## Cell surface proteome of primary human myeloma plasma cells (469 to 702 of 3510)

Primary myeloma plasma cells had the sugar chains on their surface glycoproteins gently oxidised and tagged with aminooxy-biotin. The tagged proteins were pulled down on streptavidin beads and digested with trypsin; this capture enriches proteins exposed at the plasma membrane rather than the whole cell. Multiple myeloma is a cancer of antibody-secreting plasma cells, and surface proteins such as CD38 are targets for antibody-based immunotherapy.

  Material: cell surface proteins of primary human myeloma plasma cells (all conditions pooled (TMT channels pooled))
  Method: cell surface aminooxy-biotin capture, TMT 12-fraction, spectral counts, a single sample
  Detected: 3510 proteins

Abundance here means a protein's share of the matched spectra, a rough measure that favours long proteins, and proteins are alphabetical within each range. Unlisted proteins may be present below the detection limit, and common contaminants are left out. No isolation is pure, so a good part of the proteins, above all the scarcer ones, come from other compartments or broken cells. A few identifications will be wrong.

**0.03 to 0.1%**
  A2M (Alpha-2-macroglobulin): known location: secreted
  ABCA1 (Phospholipid-transporting ATPase ABCA1): known location: cell membrane and endosome
  ABCE1 (ATP-binding cassette sub-family E member 1): known location: cytoplasm and mitochondrion
  ACAA2 (3-ketoacyl-CoA thiolase, mitochondrial): known location: mitochondrion
  ACP2 (Lysosomal acid phosphatase): known location: lysosome
  ACSL4 (Long-chain-fatty-acid--CoA ligase 4): known location: mitochondrion and peroxisome
  ADAM22 (Disintegrin and metalloproteinase domain-containing protein 22): known location: cell membrane and cell projection
  ADAM28 (Disintegrin and metalloproteinase domain-containing protein 28): known location: cell membrane and secreted
  ADCY3 (Adenylate cyclase type 3): known location: cell membrane and cytoplasm
  ADCY6 (Adenylate cyclase type 6): known location: cell membrane and cell projection
  ADCY9 (Adenylate cyclase type 9): known location: cell membrane
  AFG3L2 (Mitochondrial inner membrane m-AAA protease component AFG3L2): known location: mitochondrion
  AHCY (Adenosylhomocysteinase): known location: cytoplasm and melanosome
  AIFM1 (Apoptosis-inducing factor 1, mitochondrial): known location: mitochondrion and cytoplasm
  ALDH18A1 (Delta-1-pyrroline-5-carboxylate synthase): known location: mitochondrion
  ALDH2 (Aldehyde dehydrogenase, mitochondrial): known location: mitochondrion
  ALDH9A1 (4-trimethylaminobutyraldehyde dehydrogenase): known location: cytoplasm and cytosol
  ALG5 (Dolichyl-phosphate beta-glucosyltransferase): known location: endoplasmic reticulum
  ANXA1 (Annexin A1): known location: nucleus and cytoplasm
  AP3B1 (AP-3 complex subunit beta-1): known location: cytoplasmic vesicle and clathrin-coated vesicle membrane
  ARFGAP3 (ADP-ribosylation factor GTPase-activating protein 3): known location: cytoplasm and Golgi
  ARFGEF1 (Brefeldin A-inhibited guanine nucleotide-exchange protein 1): known location: cytoplasm and perinuclear region
  ARHGAP30 (Rho GTPase-activating protein 30): known location: cytoplasmic vesicle
  ARHGAP4 (Rho GTPase-activating protein 4): known location: cytoplasm
  ASPH (Aspartyl/asparaginyl beta-hydroxylase): known location: endoplasmic reticulum and sarcoplasmic reticulum membrane
  ATL3 (Atlastin-3): known location: endoplasmic reticulum
  ATP2A3 (Sarcoplasmic/endoplasmic reticulum calcium ATPase 3): known location: nucleus and endoplasmic reticulum
  BCR (Breakpoint cluster region protein): known location: postsynaptic density and cell projection
  BIRC6 (Dual E2 ubiquitin-conjugating enzyme/E3 ubiquitin-protein ligase BIRC6): known location: Golgi and endosome
  BST2 (Bone marrow stromal antigen 2): known location: Golgi and cell membrane
  BTLA (B- and T-lymphocyte attenuator): known location: cell membrane
  BTN3A1 (Butyrophilin subfamily 3 member A1): known location: cell membrane
  BZW1 (eIF5-mimic protein 2)
  C2CD5 (C2 domain-containing protein 5): known location: cytoplasmic vesicle membrane and cytoplasm
  C4BPA (C4b-binding protein alpha chain): known location: secreted
  CARS1 (Cysteine--tRNA ligase, cytoplasmic): known location: cytoplasm
  CAST (Calpastatin)
  CCDC47 (PAT complex subunit CCDC47): known location: endoplasmic reticulum and rough endoplasmic reticulum membrane
  CCT2 (T-complex protein 1 subunit beta): known location: cytoplasm
  CCT3 (T-complex protein 1 subunit gamma): known location: cytoplasm
  CCT5 (T-complex protein 1 subunit epsilon): known location: cytoplasm and cytoskeleton
  CCT8 (T-complex protein 1 subunit theta): known location: cytoplasm and cytoskeleton
  CD200 (OX-2 membrane glycoprotein): known location: cell membrane
  CD320 (CD320 antigen): known location: cell membrane
  CD53 (Leukocyte surface antigen CD53): known location: cell membrane and cell junction
  CD99L2 (CD99 antigen-like protein 2): known location: cell membrane and cell junction
  CDC42BPB (Serine/threonine-protein kinase MRCK beta): known location: cytoplasm and cell membrane
  CEACAM1 (Cell adhesion molecule CEACAM1): known location: cell membrane and lateral cell membrane
  CFL1 (Cofilin-1): known location: nucleus and cytoplasm
  CHID1 (Chitinase domain-containing protein 1): known location: secreted and lysosome
  CLIC1 (Chloride intracellular channel protein 1): known location: nucleus and cytoplasm
  CNP (2',3'-cyclic-nucleotide 3'-phosphodiesterase): known location: membrane and melanosome
  COPB2 (Coatomer subunit beta'): known location: cytoplasm and cytosol
  CP (Ceruloplasmin): known location: secreted
  CPNE3 (Copine-3): known location: nucleus and cytoplasm
  CTSD (Cathepsin D): known location: lysosome and melanosome
  CYFIP2 (Cytoplasmic FMR1-interacting protein 2): known location: cytoplasm and nucleus
  DCBLD1 (Discoidin, CUB and LCCL domain-containing protein 1): known location: membrane
  DIAPH1 (Protein diaphanous homolog 1): known location: cell membrane and cell projection
  DLG1 (Disks large homolog 1): known location: cell membrane and basolateral cell membrane
  DNAJB11 (DnaJ homolog subfamily B member 11): known location: endoplasmic reticulum
  DNM2 (Dynamin-2): known location: cytoplasm and cytoskeleton
  EDEM3 (ER degradation-enhancing alpha-mannosidase-like protein 3): known location: endoplasmic reticulum
  EDNRB (Endothelin receptor type B): known location: cell membrane
  EEA1 (Early endosome antigen 1): known location: cytoplasm and early endosome membrane
  EFR3A (Protein EFR3 homolog A): known location: cell membrane and cytoplasm
  EHD4 (EH domain-containing protein 4): known location: early endosome membrane and recycling endosome membrane
  EIF5B (Eukaryotic translation initiation factor 5B): known location: cytoplasm
  ENPEP (Glutamyl aminopeptidase): known location: cell membrane
  ENPP1 (Ectonucleotide pyrophosphatase/phosphodiesterase family member 1): known location: cell membrane and basolateral cell membrane
  EPB41L2 (Band 4.1-like protein 2): known location: cytoplasm and cytoskeleton
  EPHB1 (Ephrin type-B receptor 1): known location: cell membrane and early endosome membrane
  EPS15 (Epidermal growth factor receptor substrate 15): known location: cytoplasm and cell membrane
  ERGIC1 (Endoplasmic reticulum-Golgi intermediate compartment protein 1): known location: endoplasmic reticulum and Golgi
  ERLEC1 (Endoplasmic reticulum lectin 1): known location: endoplasmic reticulum
  ERP44 (Endoplasmic reticulum resident protein 44): known location: endoplasmic reticulum
  EXOC1 (Exocyst complex component 1): known location: midbody and midbody ring
  FABP5 (Fatty acid-binding protein 5): known location: cytoplasm and nucleus
  FAM234A (Protein FAM234A): known location: membrane
  FAM3C (Protein FAM3C): known location: secreted and cytoplasmic vesicle
  FARP2 (FERM, ARHGEF and pleckstrin domain-containing protein 2)
  FARSB (Phenylalanine--tRNA ligase beta subunit): known location: cytoplasm
  FCRL2 (Fc receptor-like protein 2): known location: cell membrane
  FGG (Fibrinogen gamma chain): known location: secreted
  GALNT1 (Polypeptide N-acetylgalactosaminyltransferase 1): known location: Golgi and secreted
  GALNT2 (Polypeptide N-acetylgalactosaminyltransferase 2): known location: Golgi and secreted
  GALNT7 (N-acetylgalactosaminyltransferase 7): known location: Golgi
  GFM1 (Elongation factor G, mitochondrial): known location: mitochondrion
  GNAS (Guanine nucleotide-binding protein G(s) subunit alpha isoforms short): known location: cell membrane
  GNPTAB (N-acetylglucosamine-1-phosphotransferase subunits alpha/beta): known location: Golgi
  GOLM1 (Golgi membrane protein 1): known location: Golgi
  GP1BA (Platelet glycoprotein Ib alpha chain): known location: membrane
  GSN (Gelsolin): known location: cytoplasm and cytoskeleton
  GYPC (Glycophorin-C): known location: cell membrane
  H1-4 (Histone H1.4): known location: nucleus and chromosome
  HADHB (Trifunctional enzyme subunit beta, mitochondrial): known location: mitochondrion and endoplasmic reticulum
  HCLS1 (Hematopoietic lineage cell-specific protein): known location: membrane and cytoplasm
  HLA-E (HLA class I histocompatibility antigen, alpha chain E): known location: cell membrane and Golgi
  HNRNPK (Heterogeneous nuclear ribonucleoprotein K): known location: cytoplasm and nucleus
  HNRNPM (Heterogeneous nuclear ribonucleoprotein M): known location: nucleus and nucleolus
  HNRNPU (Heterogeneous nuclear ribonucleoprotein U): known location: nucleus and chromosome
  HSD17B12 (Very-long-chain 3-oxoacyl-CoA reductase): known location: endoplasmic reticulum
  HSPB1 (Heat shock protein beta-1): known location: cytoplasm and nucleus
  IGHM (Immunoglobulin heavy constant mu): known location: secreted and cell membrane
  IL17RA (Interleukin-17 receptor A): known location: cell membrane and secreted
  IL1RAP (Interleukin-1 receptor accessory protein): known location: cell membrane and secreted
  IL2RG (Cytokine receptor common subunit gamma): known location: cell membrane and cell surface
  IL6R (Interleukin-6 receptor subunit alpha): known location: cell membrane and secreted
  ITGA3 (Integrin alpha-3): known location: cell membrane and cell projection
  ITGB4 (Integrin beta-4): known location: cell membrane and cell junction
  ITGB5 (Integrin beta-5): known location: cell membrane
  LAP3 (Cytosol aminopeptidase): known location: cytoplasm
  LCP1 (Plastin-2): known location: cytoplasm and cytoskeleton
  LDLR (Low-density lipoprotein receptor): known location: cell membrane and membrane
  LETM1 (Mitochondrial proton/calcium exchanger protein): known location: mitochondrion
  LGALS7 (Galectin-7): known location: cytoplasm and nucleus
  LMAN1 (Protein ERGIC-53): known location: endoplasmic reticulum and Golgi
  LMNB1 (Lamin-B1): known location: nucleus
  LMNB2 (Lamin-B2): known location: nucleus
  LRRC8B (Volume-regulated anion channel subunit LRRC8B): known location: cell membrane and endoplasmic reticulum
  LRRN1 (Leucine-rich repeat neuronal protein 1): known location: membrane
  LUC7L2 (Putative RNA-binding protein Luc7-like 2): known location: nucleus and nucleoplasm
  MAN1A1 (Mannosyl-oligosaccharide 1,2-alpha-mannosidase IA): known location: Golgi
  MAN1B1 (Endoplasmic reticulum mannosyl-oligosaccharide 1,2-alpha-mannosidase): known location: endoplasmic reticulum
  MARS1 (Methionine--tRNA ligase, cytoplasmic): known location: cytoplasm and cytosol
  MCC (Colorectal mutant cancer protein): known location: cell membrane and cell projection
  MDH2 (Malate dehydrogenase, mitochondrial): known location: mitochondrion
  MDN1 (Midasin): known location: nucleus and nucleolus
  MFGE8 (Lactadherin): known location: membrane and secreted
  MGAT1 (Alpha-1,3-mannosyl-glycoprotein 2-beta-N-acetylglucosaminyltransferase): known location: Golgi and cytoplasm
  MMRN1 (Multimerin-1): known location: secreted
  MOGS (Mannosyl-oligosaccharide glucosidase): known location: endoplasmic reticulum
  MOXD1 (DBH-like monooxygenase protein 1): known location: endoplasmic reticulum
  MPO (Myeloperoxidase): known location: lysosome
  MRC1 (Macrophage mannose receptor 1): known location: endosome membrane and cell membrane
  MTDH (Protein LYRIC): known location: endoplasmic reticulum and nucleus
  MTHFD1 (C-1-tetrahydrofolate synthase, cytoplasmic): known location: cytoplasm
  MYO1C (Unconventional myosin-Ic): known location: cytoplasm and nucleus
  MYOF (Myoferlin): known location: cell membrane and nucleus
  NARS1 (Asparagine--tRNA ligase, cytoplasmic): known location: cytoplasm
  NEDD4L (E3 ubiquitin-protein ligase NEDD4-like): known location: cytoplasm and Golgi
  NOP56 (Nucleolar protein 56): known location: nucleus and nucleolus
  NOP58 (Nucleolar protein 58): known location: nucleus and nucleolus
  NOTCH1 (Neurogenic locus notch homolog protein 1): known location: cell membrane and late endosome membrane
  OAS2 (2'-5'-oligoadenylate synthase 2): known location: cytoplasm and perinuclear region
  OGDH (2-oxoglutarate dehydrogenase complex component E1): known location: mitochondrion and nucleus
  PANX1 (Pannexin-1): known location: cell membrane and endoplasmic reticulum
  PCBP1 (Poly(rC)-binding protein 1): known location: nucleus and cytoplasm
  PCDH9 (Protocadherin-9): known location: cell membrane
  PDS5A (Sister chromatid cohesion protein PDS5 homolog A): known location: nucleus
  PFKL (ATP-dependent 6-phosphofructokinase, liver type): known location: cytoplasm
  PKP1 (Plakophilin-1): known location: cell junction and desmosome
  PLCB3 (1-phosphatidylinositol 4,5-bisphosphate phosphodiesterase beta-3): known location: cytoplasm and membrane
  PODXL (Podocalyxin): known location: apical cell membrane and cell projection
  POF1B (Protein POF1B): known location: cell junction and tight junction
  PPP2R1A (Serine/threonine-protein phosphatase 2A 65 kDa regulatory subunit A alpha isoform): known location: cytoplasm and nucleus
  PRKCB (Protein kinase C beta type): known location: cytoplasm and nucleus
  PRKD2 (Serine/threonine-protein kinase D2): known location: cytoplasm and cell membrane
  PSAP (Prosaposin): known location: lysosome and secreted
  PSME2 (Proteasome activator complex subunit 2)
  PTPN6 (Tyrosine-protein phosphatase non-receptor type 6): known location: cytoplasm and nucleus
  PTPRK (Receptor-type tyrosine-protein phosphatase kappa): known location: cell junction and adherens junction
  RAB3GAP2 (Rab3 GTPase-activating protein non-catalytic subunit): known location: cytoplasm and endoplasmic reticulum
  RACK1 (Small ribosomal subunit protein RACK1): known location: cell membrane and cytoplasm
  RBM39 (RNA-binding protein 39): known location: nucleus
  RGS14 (Regulator of G-protein signaling 14): known location: nucleus and pml body
  RIGI (Antiviral innate immune response receptor RIG-I): known location: cytoplasm and cell projection
  ROBO1 (Roundabout homolog 1): known location: cell membrane and cell projection
  RPN2 (Dolichyl-diphosphooligosaccharide--protein glycosyltransferase subunit 2): known location: endoplasmic reticulum
  SACM1L (Phosphatidylinositol-3-phosphatase SAC1): known location: endoplasmic reticulum and Golgi
  SCARB2 (Lysosome membrane protein 2): known location: lysosome
  SDHA (Succinate dehydrogenase [ubiquinone] flavoprotein subunit, mitochondrial): known location: mitochondrion
  SEC24C (Protein transport protein Sec24C): known location: cytoplasmic vesicle and copii-coated vesicle membrane
  SEC63 (Translocation protein SEC63 homolog): known location: endoplasmic reticulum
  SELPLG (P-selectin glycoprotein ligand 1): known location: membrane
  SERINC3 (Serine incorporator 3): known location: cell membrane and Golgi
  SLC20A1 (Sodium-dependent phosphate transporter 1): known location: cell membrane
  SLC26A2 (Sulfate transporter): known location: cell membrane and apical cell membrane
  SLC38A1 (Sodium-coupled neutral amino acid symporter 1): known location: cell membrane
  SLC39A14 (Metal cation symporter ZIP14): known location: cell membrane and apical cell membrane
  SLC44A2 (Choline transporter-like protein 2): known location: cell membrane and mitochondrion
  SLC7A5 (Large neutral amino acids transporter small subunit 1): known location: apical cell membrane and cell membrane
  SLC9A6 (Sodium/hydrogen exchanger 6): known location: endosome membrane and recycling endosome membrane
  SNRNP200 (U5 small nuclear ribonucleoprotein 200 kDa helicase): known location: nucleus
  SORT1 (Sortilin): known location: Golgi and endosome membrane
  SPCS2 (Signal peptidase complex subunit 2): known location: endoplasmic reticulum
  SPINT1 (Kunitz-type protease inhibitor 1): known location: secreted and cytoplasm
  SPPL2B (Signal peptide peptidase-like 2B): known location: cell membrane and Golgi
  SPTBN2 (Spectrin beta chain, non-erythrocytic 2): known location: cytoplasm and cytoskeleton
  SRRM1 (Serine/arginine repetitive matrix protein 1): known location: nucleus
  SRRT (Serrate RNA effector molecule homolog): known location: nucleus and nucleoplasm
  SRSF1 (Serine/arginine-rich splicing factor 1): known location: cytoplasm and nucleus
  SRSF7 (Serine/arginine-rich splicing factor 7): known location: nucleus and cytoplasm
  ST6GAL1 (Beta-galactoside alpha-2,6-sialyltransferase 1): known location: Golgi and secreted
  STIM1 (Stromal interaction molecule 1): known location: cell membrane and endoplasmic reticulum
  STOM (Stomatin): known location: cell membrane and cytoplasm
  STXBP3 (Syntaxin-binding protein 3): known location: cytoplasm and cytosol
  SURF4 (Surfeit locus protein 4): known location: endoplasmic reticulum and Golgi
  SYT1 (Synaptotagmin-1): known location: cytoplasmic vesicle and secretory vesicle membrane
  TAP1 (Antigen peptide transporter 1): known location: endoplasmic reticulum
  TARS1 (Threonine--tRNA ligase 1, cytoplasmic): known location: cytoplasm
  TBC1D10A (TBC1 domain family member 10A): known location: cell projection and microvillus
  TBC1D10B (TBC1 domain family member 10B): known location: cytoplasm and cell membrane
  TBXAS1 (Thromboxane-A synthase): known location: endoplasmic reticulum
  TCP1 (T-complex protein 1 subunit alpha): known location: cytoplasm and cytosol
  TGFBR2 (TGF-beta receptor type-2): known location: cell membrane and membrane raft
  TMED9 (Transmembrane emp24 domain-containing protein 9): known location: endoplasmic reticulum and Golgi
  TMEM30A (Cell cycle control protein 50A): known location: membrane and cell membrane
  TMEM87A (Transmembrane protein 87A): known location: cell membrane and Golgi
  TMPRSS11E (Transmembrane protease serine 11E): known location: cell membrane and secreted
  TNPO3 (Transportin-3): known location: nucleus and cytoplasm
  TOMM70 (Mitochondrial import receptor subunit TOM70): known location: mitochondrion
  TPBG (Trophoblast glycoprotein): known location: cell membrane
  TPI1 (Triosephosphate isomerase): known location: cytoplasm
  TPM4 (Tropomyosin alpha-4 chain): known location: cytoplasm and cytoskeleton
  TXNDC11 (Thioredoxin domain-containing protein 11): known location: endoplasmic reticulum
  UBA6 (Ubiquitin-like modifier-activating enzyme 6)
  UNC13B (Protein unc-13 homolog B): known location: cytoplasm and membrane
  UQCRC2 (Cytochrome b-c1 complex subunit 2, mitochondrial): known location: mitochondrion
  USP14 (Ubiquitin carboxyl-terminal hydrolase 14): known location: cytoplasm and cell membrane
  USP5 (Ubiquitin carboxyl-terminal hydrolase 5): known location: cytoplasm and stress granule
  USP7 (Ubiquitin carboxyl-terminal hydrolase 7): known location: nucleus and cytoplasm
  VAPA (Vesicle-associated membrane protein-associated protein A): known location: endoplasmic reticulum and cell membrane
  VDAC2 (Non-selective voltage-gated ion channel VDAC2): known location: mitochondrion and membrane
  VDAC3 (Non-selective voltage-gated ion channel VDAC3): known location: mitochondrion and membrane
  VPS35 (Vacuolar protein sorting-associated protein 35): known location: cytoplasm and membrane
  VTN (Vitronectin): known location: secreted and extracellular space
  WARS1 (Tryptophan--tRNA ligase, cytoplasmic): known location: cytoplasm
  WFS1 (Wolframin): known location: endoplasmic reticulum and cytoplasmic vesicle
  XPO5 (Exportin-5): known location: nucleus and cytoplasm
  XPO7 (Exportin-7): known location: cytoplasm and nucleus
  XPOT (Exportin-T): known location: nucleus and cytoplasm
  XRCC6 (X-ray repair cross-complementing protein 6): known location: nucleus and chromosome
  ZRANB2 (Zinc finger Ran-binding domain-containing protein 2): known location: nucleus